## FA 12:0

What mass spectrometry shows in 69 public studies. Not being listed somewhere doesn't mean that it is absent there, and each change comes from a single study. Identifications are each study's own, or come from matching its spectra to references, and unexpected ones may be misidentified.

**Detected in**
blood plasma (Homo sapiens); 17 studies
blood serum (Homo sapiens); 8 studies
blood serum (Mus musculus); 7 studies
feces (Homo sapiens); 4 studies
blood plasma (Mus musculus); 4 studies
blood plasma (Rattus norvegicus); 3 studies
skeletal muscle (Bos taurus); 2 studies
lung (Mus musculus); 2 studies
colon contents (Mus musculus); 2 studies
cecal contents (Mus musculus); 2 studies
uterine flush (Bos taurus); 1 study
blood serum (Bos taurus); 1 study
milk (Bos taurus); 1 study
larva (Danio rerio); 1 study
soymilk (Glycine max); 1 study
scalp (Homo sapiens); 1 study
iPSC-derived cardiomyocytes (Homo sapiens); 1 study
liver (Homo sapiens); 1 study
HOG cells (Homo sapiens); 1 study
left ventricle (Homo sapiens); 1 study
cerebrospinal fluid (Homo sapiens); 1 study
umbilical cord blood plasma (Homo sapiens); 1 study
mammary epithelial stem-like cells (Homo sapiens); 1 study
A549 cells (Homo sapiens); 1 study
MCF7 cells (Homo sapiens); 1 study
U2OS cells (Homo sapiens); 1 study
MDS-L cells (Homo sapiens); 1 study
glioma stem cells (Homo sapiens); 1 study
liver (Macaca fascicularis); 1 study
blood serum (Macaca fascicularis); 1 study
blood (Mus musculus); 1 study
bone marrow-derived macrophages (Mus musculus); 1 study
blood plasma (Mus musculus with Plasmodium chabaudi); 1 study
lung airways (Mus musculus); 1 study
colon mucosa (Mus musculus); 1 study
stomach contents (Mus musculus); 1 study
proximal small intestine contents (Mus musculus); 1 study
mid small intestine contents (Mus musculus); 1 study
distal small intestine contents (Mus musculus); 1 study
red blood cells (Mus musculus); 1 study
spleen (Myotis lucifugus); 1 study
spleen (Myotis lucifugus with Pseudogymnoascus destructans); 1 study
rumen fluid (Ovis aries); 1 study
brown adipose tissue (Rattus norvegicus); 1 study
white adipose tissue (Rattus norvegicus); 1 study
kidney (Rattus norvegicus); 1 study
cultured cells (Salmonella enterica); 1 study
feces (microbial community with Homo sapiens); 1 study

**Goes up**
TLR4 ligand (48 h) vs untreated, in bone marrow-derived macrophages from male C57BL/6J mice: 1.6-fold (n=4)
TLR4 ligand (48 h) vs no ligand, both preloaded with acetylated LDL, in bone marrow-derived macrophages from male C57BL/6J mice: 2.2-fold (n=4)
TLR4 ligand (24 h) vs untreated, in bone marrow-derived macrophages differentiated in culture from C57BL/6J mice: 1.6-fold (n=4)
TLR4 ligand (48 h) vs untreated, in bone marrow-derived macrophages differentiated in culture from C57BL/6J mice: 1.6-fold (n=4)
TLR7 ligand (48 h) vs untreated, in bone marrow-derived macrophages differentiated in culture from C57BL/6J mice: 1.5-fold (n=4)
TLR9 ligand (48 h) vs untreated, in bone marrow-derived macrophages differentiated in culture from C57BL/6J mice: 1.5-fold (n=4)
TLR2 ligand (48 h) vs untreated, wild type, in bone marrow-derived macrophages from C57BL/6J mice: 1.6-fold (n=4)
TLR3 ligand (48 h) vs untreated, wild type, in bone marrow-derived macrophages from C57BL/6J mice: 2.5-fold (n=3)
TLR4 ligand (48 h) vs untreated, wild type, in bone marrow-derived macrophages from C57BL/6J mice: 1.7-fold (n=4)
TLR3 ligand (48 h) vs untreated, TRIF knockout, in bone marrow-derived macrophages from C57BL/6J mice: 1.5-fold (n=4)
TLR2 ligand (48 h) vs untreated, in bone marrow-derived macrophages from C57BL/6J mice: 1.5-fold (n=4)
TLR3 ligand (48 h) vs untreated, in bone marrow-derived macrophages from C57BL/6J mice: 1.9-fold (n=4)
TLR4 ligand (48 h) vs untreated, in bone marrow-derived macrophages from C57BL/6J mice: 1.8-fold (n=4)
TLR7 ligand (48 h) vs untreated, in bone marrow-derived macrophages from C57BL/6J mice: 1.8-fold (n=4)
TLR4 ligand (48 h) vs untreated, in MyD88 knockout, in bone marrow-derived macrophages from C57BL/6J mice: 1.7-fold (n=4)
TLR3 ligand vs untreated, in bone marrow-derived macrophages from C57BL/6J mice, wild-type: 1.7-fold (n=4)
db/db vs WT, both exposed to room air, in lungs of 10-week-old female db/db mice vs lungs of 10-week-old female WT C57BL/6J mice: 1.6-fold (n=8)

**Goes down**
low-dose glucagon infusion 4 h vs before infusion, in blood plasma of healthy adults with overweight or obesity: 1.9-fold (n=11)
high-dose glucagon infusion 4 h vs before infusion, in blood plasma of healthy adults with overweight or obesity: 2.5-fold (n=10)